Title: Dscc1 knockout versus wild-type mouse embryo heads: protein changes

Heads of Dscc1-null mouse embryos were compared with those of age-matched wild-type embryos. DSCC1 partners CHTF18 and CTF8 to form an alternative replication factor C complex that loads PCNA and supports cohesin acetylation and sister chromatid cohesion. Mice lacking Dscc1 show developmental heart and liver defects and genomic instability.

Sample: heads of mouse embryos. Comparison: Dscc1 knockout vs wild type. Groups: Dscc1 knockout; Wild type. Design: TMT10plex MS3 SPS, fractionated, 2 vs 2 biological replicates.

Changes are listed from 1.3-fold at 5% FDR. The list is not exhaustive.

Of 7382 proteins compared, none was higher and 2 lower in “Dscc1 knockout” than in “Wild type”.

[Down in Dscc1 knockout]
DSCC1 (Sister chromatid cohesion protein DCC1): 9.6×, 2/2 agree; Chtf18 (Chromosome transmission fidelity protein 18 homolog): 7.3×, 2/2 agree.

Besides DSCC1 itself, the only protein that falls clearly is CHTF18, its direct partner in the CTF18 clamp-loader complex, which suggests that CHTF18 is unstable without DSCC1. Each group contains only two embryos, so modest changes elsewhere in the proteome may have been missed.